Title: Equus caballus Pleckstrin homology domain containing A5 (PLEKHA5)

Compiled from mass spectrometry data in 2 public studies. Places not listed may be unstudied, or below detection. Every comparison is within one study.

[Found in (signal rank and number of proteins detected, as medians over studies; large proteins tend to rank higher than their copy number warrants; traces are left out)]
superficial digital flexor tendon; #2300 of 4600 (1 study)
articular cartilage; #2000 of 3000 (1 study)
deep digital flexor tendon; #2500 of 3900 (1 study)
common digital extensor tendon; #2600 of 3800 (1 study)